Homo sapiens LRRC18 (Leucine-rich repeat-containing protein 18)

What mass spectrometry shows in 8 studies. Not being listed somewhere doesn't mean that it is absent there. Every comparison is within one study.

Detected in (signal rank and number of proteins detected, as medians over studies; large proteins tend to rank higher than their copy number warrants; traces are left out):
* sperm — rank 1300 of 2600 (7 studies, 680 to 2600)
* nasal epithelium ALI culture — rank 2400 of 4300 (1 study)
* nasal epithelium ALI culture (Homo sapiens with Severe acute respiratory syndrome coronavirus 2) — rank 2500 of 4300 (1 study)